# Transitional endoplasmic reticulum ATPase (A0A8D1IK38), Sus scrofa

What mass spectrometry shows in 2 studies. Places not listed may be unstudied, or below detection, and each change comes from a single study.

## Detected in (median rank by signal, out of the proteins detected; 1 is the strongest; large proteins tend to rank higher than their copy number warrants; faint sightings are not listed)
* vocal fold	#92 of 1600 (1 study)
* small intestine submucosa	#84 of 1300 (1 study)
* heart	#130 of 1400 (1 study)